AP-4 complex subunit mu-1 (Ap4m1) in Mus musculus

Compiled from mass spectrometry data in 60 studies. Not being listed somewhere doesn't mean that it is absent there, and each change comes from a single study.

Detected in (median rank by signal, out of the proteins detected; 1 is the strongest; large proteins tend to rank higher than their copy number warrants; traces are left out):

• bone marrow monocytes [rank 1500 of 4100 (1 study)]
• immortalized macrophages [rank 2000 of 4900 (1 study)]
• small intestine [rank 2900 of 6900 (1 study)]
• blood myeloid cells [rank 2800 of 6000 (1 study)]
• bone marrow [rank 3000 of 6200 (1 study)]
• dorsal root ganglion [rank 3800 of 8800 (2 studies, 2100 to 5500)]
• podocytes [rank 3600 of 7400 (1 study)]
• lung [rank 4000 of 9100 (3 studies, 3900 to 5200)]
• marginal zone B cells [rank 2900 of 4900 (1 study)]
• splenic marginal zone B cells [rank 2900 of 4900 (1 study)]
• colon [rank 4000 of 8800 (3 studies, 2500 to 6000)]
• intestinal organoids [rank 3200 of 5300 (2 studies, 2600 to 3700)]
• B cells [rank 3600 of 6000 (1 study)]
• diaphragm [rank 3700 of 6100 (1 study)]
• microglia [rank 3900 of 6700 (2 studies, 3400 to 4500)]
• spermatocytes [rank 4000 of 7000 (1 study)]
• somites [rank 4300 of 7800 (1 study)]
• visceral adipose tissue [rank 4500 of 8700 (1 study)]
• BV-2 cells [rank 4400 of 8100 (1 study)]
• adipose tissue [rank 4000 of 6500 (1 study)]
• posterior presomitic mesoderm [rank 4300 of 7800 (1 study)]
• subcutaneous adipose tissue [rank 4700 of 8700 (1 study)]
• anterior presomitic mesoderm [rank 4500 of 7800 (1 study)]
• spleen B cells [rank 3700 of 5300 (1 study)]
• stomach [rank 4300 of 7100 (1 study)]
• cultured microglia [rank 4400 of 7000 (1 study)]
• brain [rank 4500 of 7400 (3 studies, 3900 to 6600)]
• peritoneal macrophages [rank 4400 of 6800 (1 study)]
• hepatoma cells [rank 5000 of 8600 (1 study)]
• round spermatids [rank 4500 of 7000 (1 study)]
• embryonic stem cells [rank 4600 of 7300 (2 studies, 3800 to 5400)]
• brown adipose tissue [rank 4800 of 7900 (1 study)]
• bone marrow-derived macrophages [rank 4900 of 8000 (2 studies, 4600 to 5200)]
• spinal cord macrophages [rank 5000 of 8400 (1 study)]
• IMG microglial cells [rank 5100 of 8100 (1 study)]
• liver [rank 5200 of 8600 (6 studies, 4600 to 7000)]
• muscle stem cells [rank 4700 of 6900 (1 study)]
• spleen [rank 5300 of 8600 (3 studies, 2900 to 5700)]
• spermatogonia [rank 4900 of 7300 (1 study)]
• embryonic fibroblasts [rank 5200 of 8000 (2 studies, 4300 to 6100)]
• spinal cord stem cell cultures [rank 5100 of 7700 (1 study)]
• Hepa 1-6 cells [rank 5100 of 7800 (1 study)]
• thoracic aorta [rank 5200 of 7900 (1 study)]
• B16-F10 cells [rank 5100 of 7400 (1 study)]
• large intestine [rank 5100 of 7300 (1 study)]
• kidney [rank 5200 of 7400 (3 studies, 3900 to 7100)]
• CD8+ T cells [rank 5300 of 7700 (1 study)]
• hippocampal neurons [rank 5500 of 8000 (1 study)]
• testis [rank 5800 of 8600 (3 studies, 2400 to 6200)]
• glomeruli [rank 6300 of 9700 (1 study)]
• primary neurons [rank 6200 of 9200 (1 study)]

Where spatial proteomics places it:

• cytoplasm (UniProt gives Golgi and early endosome) [liver]

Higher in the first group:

• GATA-2 -77 enhancer mutant vs wild type — FACS-sorted blood progenitor cells from mice — 1.6× (n=3)
• CD3/CD28 stimulation for 48 h vs not stimulated, Foxk1 knockout — CD8+ T cells from wild-type mice — 2.1× (n=4)
• LPS (12 h) vs untreated — immortalised bone marrow-derived macrophages (iBMDM) from mice, control sgRNA — quantified only in WT LPS 12 h (n=4)
• APP NL-G-F knock-in vs wild type, 12 months old — CD11b-positive microglia isolated from cerebrum of mice — 1.6× (n=3)
• heat stress vs control — mouse RAW264.7 macrophage cells — 1.7× (n=3)

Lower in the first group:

• anti-CD40 (40 h) vs naive — B cells purified from lymph nodes of adult C57BL/6 mice — 2.4× (n=3)
• anti-IgM (40 h) vs naive — B cells purified from lymph nodes of adult C57BL/6 mice — 1.7× (n=3)
• anti-IgM + anti-CD40 (40 h) vs naive — B cells purified from lymph nodes of adult C57BL/6 mice — 1.7× (n=3)
• CYLD-deficient vs wild-type, day 3 of reprogramming — mouse embryonic fibroblasts and early iPSC colonies during reprogramming with Yamanaka factors — 3.3× (n=3)
• CYLD-deficient vs wild-type, day 4 of reprogramming — mouse embryonic fibroblasts and early iPSC colonies during reprogramming with Yamanaka factors — 2.7× (n=3)
• Ndufs4 knockout vs non-targeting control — allograft tumors of mouse melanoma cells grown in C57BL/6 mice — 1.4× (n=4)